**Protein content of endothelial cells isolated from healthy mouse glomeruli (1 to 222 of 4003)**

Glomerular endothelial cells line the fenestrated capillaries of the kidney filter and form its innermost layer. They were separated from podocytes and mesangial cells of healthy mouse glomeruli, and their whole proteome was measured.

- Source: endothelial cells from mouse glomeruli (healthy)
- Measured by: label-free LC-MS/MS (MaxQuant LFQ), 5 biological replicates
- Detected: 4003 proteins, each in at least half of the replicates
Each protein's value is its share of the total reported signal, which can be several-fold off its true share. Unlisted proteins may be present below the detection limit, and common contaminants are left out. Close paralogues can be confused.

| rank | symbol | accession | description | abundance (ppm) |
| --- | --- | --- | --- | --- |
| 1 | H4c1 | P62806 | Histone H4 | 32000 |
| 2 | Actg1 | P63260 | Actin, cytoplasmic 2 | 26000 |
| 3 | Ehd3 | Q9QXY6 | EH domain-containing protein 3 | 25000 |
| 4 | Myh9 | Q8VDD5 | Myosin-9 | 21000 |
| 5 | H3-3a/H3-5 | P84244 | Histone H3.3 | 18000 |
| 6 | Myo1c | Q9WTI7 | Unconventional myosin-Ic | 16000 |
| 7 | H2ac20/Hist2h2aa1 | Q64523 | Histone H2A type 2-C | 16000 |
| 8 | H2bc4/H2bc9/H2bc18/… | Q6ZWY9 | Histone H2B type 1-C/E/G | 15000 |
| 9 | Sptan1 | A3KGU7 | Spectrin alpha chain, non-erythrocytic 1 | 14000 |
| 10 | H1-2 | P15864 | Histone H1.2 | 14000 |
| 11 | Lmna | P48678 | Prelamin-A/C | 14000 |
| 12 | Sptbn1 | Q62261 | Spectrin beta chain, non-erythrocytic 1 | 13000 |
| 13 | Msn | P26041 | Moesin | 11000 |
| 14 | Tln1 | P26039 | Talin-1 | 10000 |
| 15 | Anxa2 | P07356 | Annexin A2 | 10000 |
| 16 | Tuba1a/Tuba3a | P68369 | Tubulin alpha-1A chain | 8500 |
| 17 | Tubb4b/Tubb4a | P68372 | Tubulin beta-4B chain | 8300 |
| 18 | Dysf | Q9ESD7 | Dysferlin | 7900 |
| 19 | Cltc | Q68FD5 | Clathrin heavy chain 1 | 6900 |
| 20 | Gimap4 | Q99JY3 | GTPase IMAP family member 4 | 6600 |
| 21 | Actn4 | P57780 | Alpha-actinin-4 | 6200 |
| 22 | Hspa8 | P63017 | Heat shock cognate 71 kDa protein | 6200 |
| 23 | Eef1a1 | P10126 | Elongation factor 1-alpha 1 | 6100 |
| 24 | Hsp90ab1 | P11499 | Heat shock protein HSP 90-beta | 5700 |
| 25 | H1-0 | P10922 | Histone H1.0 | 5300 |
| 26 | Flnb | Q80X90 | Filamin-B | 4800 |
| 27 | Nherf2 | Q9JHL1 | Na(+)/H(+) exchange regulatory cofactor NHE-RF2 | 4700 |
| 28 | Plec | Q9QXS1 | Plectin | 4600 |
| 29 | H1-4 | P43274 | Histone H1.4 | 4500 |
| 30 | Pdia3 | P27773 | Protein disulfide-isomerase A3 | 4300 |
| 31 | Dpysl2 | O08553 | Dihydropyrimidinase-related protein 2 | 4100 |
| 32 | Gapdh | P16858 | Glyceraldehyde-3-phosphate dehydrogenase | 4100 |
| 33 | Hnrnpa2b1 | O88569 | Heterogeneous nuclear ribonucleoproteins A2/B1 | 4000 |
| 34 | Rps27a/Uba52/Ubb/… | P62983 | Ubiquitin-ribosomal protein eS31 fusion protein | 3800 |
| 35 | Dync1h1 | Q9JHU4 | Cytoplasmic dynein 1 heavy chain 1 | 3800 |
| 36 | Vcl | Q64727 | Vinculin | 3700 |
| 37 | Atp1a1 | Q8VDN2 | Sodium/potassium-transporting ATPase subunit alpha-1 | 3700 |
| 38 | Atp5f1a | Q03265 | ATP synthase F(1) complex subunit alpha, mitochondrial | 3700 |
| 39 | Hsp90b1 | P08113 | Endoplasmin | 3400 |
| 40 | Clic4 | Q9QYB1 | Chloride intracellular channel protein 4 | 3400 |
| 41 | Exoc3l2 | D3YUP5 | Exocyst complex component 3-like 2 | 3400 |
| 42 | Flna | Q8BTM8 | Filamin-A | 3400 |
| 43 | Vim | P20152 | Vimentin | 3400 |
| 44 | Hmgb1 | P63158 | High mobility group protein B1 | 3200 |
| 45 | Ywhae | P62259 | 14-3-3 protein epsilon | 3200 |
| 46 | Atp5f1b | P56480 | ATP synthase F(1) complex catalytic subunit beta, mitochondrial | 3100 |
| 47 | Eef2 | P58252 | Elongation factor 2 | 3100 |
| 48 | Tkt | P40142 | Transketolase | 3100 |
| 49 | Hnrnpu | Q8VEK3 | Heterogeneous nuclear ribonucleoprotein U | 3100 |
| 50 | Macroh2a1 | Q9QZQ8 | Core histone macro-H2A.1 | 3000 |
| 51 | Mecp2 | Q9Z2D6 | Methyl-CpG-binding protein 2 | 3000 |
| 52 | Ywhaz | P63101 | 14-3-3 protein zeta/delta | 3000 |
| 53 | Lmnb1 | P14733 | Lamin-B1 | 2800 |
| 54 | Rdx | P26043 | Radixin | 2700 |
| 55 | Hspa5 | P20029 | Endoplasmic reticulum chaperone BiP | 2700 |
| 56 | Hnrnpk | P61979 | Heterogeneous nuclear ribonucleoprotein K | 2700 |
| 57 | Aldoa | P05064 | Fructose-bisphosphate aldolase A | 2700 |
| 58 | Podxl | Q9R0M4 | Podocalyxin | 2600 |
| 59 | Aco2 | Q99KI0 | Aconitate hydratase, mitochondrial | 2500 |
| 60 | Itgb1 | P09055 | Integrin beta-1 | 2400 |
| 61 | Ahnak | E9Q616 | AHNAK nucleoprotein | 2400 |
| 62 | Calr | P14211 | Calreticulin | 2300 |
| 63 | Slc25a4 | P48962 | ADP/ATP translocase 1 | 2200 |
| 64 | Crip2 | Q9DCT8 | Cysteine-rich protein 2 | 2200 |
| 65 | Glud1 | P26443 | Glutamate dehydrogenase 1, mitochondrial | 2200 |
| 66 | Anxa5 | P48036 | Annexin A5 | 2200 |
| 67 | Hspa12b | Q9CZJ2 | Heat shock 70 kDa protein 12B | 2100 |
| 68 | Cyp4b1 | Q64462 | Cytochrome P450 4B1 | 2100 |
| 69 | H1-5 | P43276 | Histone H1.5 | 2100 |
| 70 | Prdx1 | P35700 | Peroxiredoxin-1 | 2000 |
| 71 | Gm6793 | B2RXM2 | Heterogeneous nuclear ribonucleoprotein A3 | 2000 |
| 72 | Ywhab | Q9CQV8 | 14-3-3 protein beta/alpha | 2000 |
| 73 | Fermt2 | Q8CIB5 | Fermitin family homolog 2 | 2000 |
| 74 | Vcp | Q01853 | Transitional endoplasmic reticulum ATPase | 2000 |
| 75 | Sfpq | Q8VIJ6 | Splicing factor, proline- and glutamine-rich | 2000 |
| 76 | Tpm3 | E9Q7Q3 | Tropomyosin 3, gamma | 2000 |
| 77 | Ncl | P09405 | Nucleolin | 2000 |
| 78 | Mdh2 | P08249 | Malate dehydrogenase, mitochondrial | 1900 |
| 79 | Cavin2 | Q63918 | Caveolae-associated protein 2 | 1900 |
| 80 | H1-3 | P43277 | Histone H1.3 | 1900 |
| 81 | Clic5 | Q8BXK9 | Chloride intracellular channel protein 5 | 1900 |
| 82 | Lmnb2 | P21619 | Lamin-B2 | 1900 |
| 83 | Numa1 | E9Q7G0 | Nuclear mitotic apparatus protein 1 | 1800 |
| 84 | Gnb2 | P62880 | Guanine nucleotide-binding protein G(I)/G(S)/G(T) subunit beta-2 | 1800 |
| 85 | Tjp1 | B9EHJ3 | Zona occludens protein 1 | 1800 |
| 86 | Iqgap1 | Q9JKF1 | Ras GTPase-activating-like protein IQGAP1 | 1800 |
| 87 | Gnai2 | P08752 | Guanine nucleotide-binding protein G(i) subunit alpha-2 | 1800 |
| 88 | Shank3 | Q4ACU6 | SH3 and multiple ankyrin repeat domains protein 3 | 1800 |
| 89 | Ehd4 | Q9EQP2 | EH domain-containing protein 4 | 1800 |
| 90 | Eno1 | P17182 | Alpha-enolase | 1800 |
| 91 | Hp1bp3 | Q3TEA8 | Heterochromatin protein 1-binding protein 3 | 1700 |
| 92 | Uba1 | Q02053 | Ubiquitin-like modifier-activating enzyme 1 | 1700 |
| 93 | Arhgdia | Q99PT1 | Rho GDP-dissociation inhibitor 1 | 1700 |
| 94 | P4hb | P09103 | Protein disulfide-isomerase | 1600 |
| 95 | Ppia | P17742 | Peptidyl-prolyl cis-trans isomerase A | 1600 |
| 96 | Ctnna1 | P26231 | Catenin alpha-1 | 1600 |
| 97 | Mtx2 | O88441 | Metaxin-2 | 1600 |
| 98 | Pls3 | Q99K51 | Plastin-3 | 1600 |
| 99 | Macf1 | Q9QXZ0 | Microtubule-actin cross-linking factor 1, isoforms 1/2/3/4 | 1600 |
| 100 | Ap2b1 | Q9DBG3 | AP-2 complex subunit beta | 1600 |
| 101 | Pkm | P52480 | Pyruvate kinase PKM | 1600 |
| 102 | Hnrnpl | Q8R081 | Heterogeneous nuclear ribonucleoprotein L | 1500 |
| 103 | Actc1/Acta2/Acta1/… | P68033 | Actin, alpha cardiac muscle 1 | 1500 |
| 104 | Myl6 | Q60605 | Myosin light polypeptide 6 | 1500 |
| 105 | Cfl1 | P18760 | Cofilin-1 | 1500 |
| 106 | Calm1 | Q3UKW2 | Calmodulin | 1400 |
| 107 | Hnrnpm | Q9D0E1 | Heterogeneous nuclear ribonucleoprotein M | 1400 |
| 108 | Cavin1 | O54724 | Caveolae-associated protein 1 | 1400 |
| 109 | Ddx5 | Q61656 | Probable ATP-dependent RNA helicase DDX5 | 1400 |
| 110 | Tns1 | E9Q0S6 | Tensin-1 | 1400 |
| 111 | Sod1 | P08228 | Superoxide dismutase [Cu-Zn] | 1400 |
| 112 | Tmpo | Q61033 | Lamina-associated polypeptide 2, isoforms alpha/zeta | 1400 |
| 113 | H2az2/H2az1 | Q3THW5 | Histone H2A.V | 1300 |
| 114 | Ywhaq | P68254 | 14-3-3 protein theta | 1300 |
| 115 | Ephx1 | Q9D379 | Epoxide hydrolase 1 | 1300 |
| 116 | Hadha | Q8BMS1 | Trifunctional enzyme subunit alpha, mitochondrial | 1300 |
| 117 | Vdac2 | Q60930 | Non-selective voltage-gated ion channel VDAC2 | 1300 |
| 118 | Cse1l | Q9ERK4 | Exportin-2 | 1300 |
| 119 | Rab1a | P62821 | Ras-related protein Rab-1A | 1300 |
| 120 | Lamb2 | Q61292 | Laminin subunit beta-2 | 1300 |
| 121 | Syne1 | Q6ZWR6 | Nesprin-1 | 1200 |
| 122 | Anxa6 | F8WIT2 | Annexin | 1200 |
| 123 | Clic1 | Q9Z1Q5 | Chloride intracellular channel protein 1 | 1200 |
| 124 | Canx | P35564 | Calnexin | 1200 |
| 125 | Cav1 | P49817 | Caveolin-1 | 1200 |
| 126 | Ldha | P06151 | L-lactate dehydrogenase A chain | 1200 |
| 127 | Gdi2 | Q61598 | Rab GDP dissociation inhibitor beta | 1200 |
| 128 | Taldo1 | Q93092 | Transaldolase | 1200 |
| 129 | Rpl4 | Q9D8E6 | Large ribosomal subunit protein uL4 | 1200 |
| 130 | Rab11b | P46638 | Ras-related protein Rab-11B | 1200 |
| 131 | Chd2 | E9PZM4 | Chromodomain-helicase-DNA-binding protein 2 | 1100 |
| 132 | Rrbp1 | Q99PL5 | Ribosome-binding protein 1 | 1100 |
| 133 | Slc25a3 | Q8VEM8 | Solute carrier family 25 member 3 | 1100 |
| 134 | Septin2 | P42208 | Septin-2 | 1100 |
| 135 | Tubb5 | P99024 | Tubulin beta-5 chain | 1100 |
| 136 | Rpl7a | P12970 | Large ribosomal subunit protein eL8 | 1100 |
| 137 | Ctnnd1 | P30999 | Catenin delta-1 | 1100 |
| 138 | Plpp1 | Q61469 | Phospholipid phosphatase 1 | 1100 |
| 139 | Rtn4 | Q99P72 | Reticulon-4 | 1100 |
| 140 | Ogdh | Q60597 | 2-oxoglutarate dehydrogenase complex component E1 | 1100 |
| 141 | Idh2 | P54071 | Isocitrate dehydrogenase [NADP], mitochondrial | 1100 |
| 142 | Ehd2 | Q8BH64 | EH domain-containing protein 2 | 1100 |
| 143 | Anxa3 | O35639 | Annexin A3 | 1100 |
| 144 | Hnrnph1 | O35737 | Heterogeneous nuclear ribonucleoprotein H | 1100 |
| 145 | Hnrnpa1 | P49312 | Heterogeneous nuclear ribonucleoprotein A1 | 1100 |
| 146 | Hnrnpf | Q9Z2X1 | Heterogeneous nuclear ribonucleoprotein F | 1100 |
| 147 | Rpl7 | P14148 | Large ribosomal subunit protein uL30 | 1100 |
| 148 | Septin7 | E9Q1G8 | Septin | 1100 |
| 149 | Atp2a3 | Q64518 | Sarcoplasmic/endoplasmic reticulum calcium ATPase 3 | 1100 |
| 150 | Hspd1 | P63038 | 60 kDa heat shock protein, mitochondrial | 1100 |
| 151 | Lamc1 | P02468 | Laminin subunit gamma-1 | 1100 |
| 152 | Rab7a | P51150 | Ras-related protein Rab-7a | 1100 |
| 153 | Vamp3 | P63024 | Vesicle-associated membrane protein 3 | 1100 |
| 154 | Septin11 | Q8C1B7 | Septin-11 | 1100 |
| 155 | Gstm2 | P15626 | Glutathione S-transferase Mu 2 | 1100 |
| 156 | Dhx9 | E9QNN1 | ATP-dependent RNA helicase A | 1100 |
| 157 | Atp2a2 | O55143 | Sarcoplasmic/endoplasmic reticulum calcium ATPase 2 | 1100 |
| 158 | Ran/Rasl2-9 | P62827 | GTP-binding nuclear protein Ran | 1000 |
| 159 | Map4 | P27546 | Microtubule-associated protein 4 | 1000 |
| 160 | Utrn | E9Q6R7 | Utrophin | 1000 |
| 161 | Pgk1 | P09411 | Phosphoglycerate kinase 1 | 1000 |
| 162 | Anp32a | O35381 | Acidic leucine-rich nuclear phosphoprotein 32 family member A | 1000 |
| 163 | Akr1b1 | P45376 | Aldo-keto reductase family 1 member B1 | 1000 |
| 164 | Ilk | O55222 | Scaffold protein ILK | 1000 |
| 165 | Itga6 | Q61739 | Integrin alpha-6 | 1000 |
| 166 | Sdha | Q8K2B3 | Succinate dehydrogenase [ubiquinone] flavoprotein subunit, mitochondrial | 1000 |
| 167 | Fabp4 | P04117 | Fatty acid-binding protein, adipocyte | 990 |
| 168 | Rap1a | P62835 | Ras-related protein Rap-1A | 990 |
| 169 | Ehd1 | Q9WVK4 | EH domain-containing protein 1 | 990 |
| 170 | Bcam | Q9R069 | Basal cell adhesion molecule | 990 |
| 171 | Myh10 | Q61879 | Myosin-10 | 970 |
| 172 | Rab14 | Q91V41 | Ras-related protein Rab-14 | 960 |
| 173 | Aldh2 | P47738 | Aldehyde dehydrogenase, mitochondrial | 950 |
| 174 | Ddx39b | Q9Z1N5 | Spliceosome RNA helicase Ddx39b | 950 |
| 175 | Hk1 | P17710 | Hexokinase-1 | 950 |
| 176 | Gpi | P06745 | Glucose-6-phosphate isomerase | 940 |
| 177 | Hspa9 | P38647 | Stress-70 protein, mitochondrial | 930 |
| 178 | Eif4a1 | P60843 | Eukaryotic initiation factor 4A-I | 930 |
| 179 | Uqcrc2 | Q9DB77 | Cytochrome b-c1 complex subunit 2, mitochondrial | 930 |
| 180 | Slc25a5 | P51881 | ADP/ATP translocase 2 | 930 |
| 181 | Rasip1 | Q3U0S6 | Ras-interacting protein 1 | 920 |
| 182 | Nono | Q99K48 | Non-POU domain-containing octamer-binding protein | 920 |
| 183 | Immt | Q8CAQ8 | MICOS complex subunit Mic60 | 910 |
| 184 | Hip1 | Q8VD75 | Huntingtin-interacting protein 1 | 910 |
| 185 | Vdac3 | Q60931 | Non-selective voltage-gated ion channel VDAC3 | 910 |
| 186 | Vdac1 | Q60932 | Non-selective voltage-gated ion channel VDAC1 | 910 |
| 187 | Hnrnpul2 | Q00PI9 | Heterogeneous nuclear ribonucleoprotein U-like protein 2 | 900 |
| 188 | Got2 | P05202 | Aspartate aminotransferase, mitochondrial | 900 |
| 189 | Rab6a | P35279 | Ras-related protein Rab-6A | 890 |
| 190 | Acaa2 | Q8BWT1 | 3-ketoacyl-CoA thiolase, mitochondrial | 880 |
| 191 | Ap2a2 | P17427 | AP-2 complex subunit alpha-2 | 880 |
| 192 | Rps3 | P62908 | Small ribosomal subunit protein uS3 | 870 |
| 193 | Anxa1 | P10107 | Annexin A1 | 870 |
| 194 | Ap2m1 | P84091 | AP-2 complex subunit mu | 860 |
| 195 | Mapt | A2A5Y6 | Microtubule-associated protein | 860 |
| 196 | Ahcy | P50247 | Adenosylhomocysteinase | 860 |
| 197 | Jup | Q02257 | Junction plakoglobin | 860 |
| 198 | Cs | Q9CZU6 | Citrate synthase, mitochondrial | 850 |
| 199 | Itga3 | Q62470 | Integrin alpha-3 | 840 |
| 200 | Cyb5r3 | Q9DCN2 | NADH-cytochrome b5 reductase 3 | 840 |
| 201 | Hnrnpd | Q60668 | Heterogeneous nuclear ribonucleoprotein D0 | 840 |
| 202 | H1-1 | P43275 | Histone H1.1 | 840 |
| 203 | Cyfip1 | Q7TMB8 | Cytoplasmic FMR1-interacting protein 1 | 830 |
| 204 | Arf1/Arf3 | P84078 | ADP-ribosylation factor 1 | 820 |
| 205 | Rplp0 | P14869 | Large ribosomal subunit protein uL10 | 820 |
| 206 | Hspa1a | Q61696 | Heat shock 70 kDa protein 1A | 820 |
| 207 | Epb41l2 | O70318 | Band 4.1-like protein 2 | 810 |
| 208 | Ywhah | P68510 | 14-3-3 protein eta | 810 |
| 209 | Cald1 | Q8VCQ8 | Caldesmon 1 | 800 |
| 210 | Actr3 | Q99JY9 | Actin-related protein 3 | 800 |
| 211 | Kank3 | Q9Z1P7 | KN motif and ankyrin repeat domain-containing protein 3 | 800 |
| 212 | Gstm1 | P10649 | Glutathione S-transferase Mu 1 | 800 |
| 213 | Icam2 | P35330 | Intercellular adhesion molecule 2 | 800 |
| 214 | Serpinh1 | P19324 | Serpin H1 | 790 |
| 215 | Hnrnpa0 | Q9CX86 | Heterogeneous nuclear ribonucleoprotein A0 | 790 |
| 216 | Mdh1 | P14152 | Malate dehydrogenase, cytoplasmic | 790 |
| 217 | Pdia4 | P08003 | Protein disulfide-isomerase A4 | 780 |
| 218 | Rhoa | Q9QUI0 | Transforming protein RhoA | 770 |
| 219 | Smc1a | Q9CU62 | Structural maintenance of chromosomes protein 1A | 770 |
| 220 | Nckap1 | P28660 | Nck-associated protein 1 | 770 |
| 221 | Macroh2a2 | Q8CCK0 | Core histone macro-H2A.2 | 770 |
| 222 | Tpi1 | P17751 | Triosephosphate isomerase | 770 |

EH domain-containing protein 3, which is characteristic of glomerular endothelium, ranks among the most abundant proteins. The endothelium-enriched proteins Gimap4 and dysferlin also sit high alongside the general cytoskeleton and histones.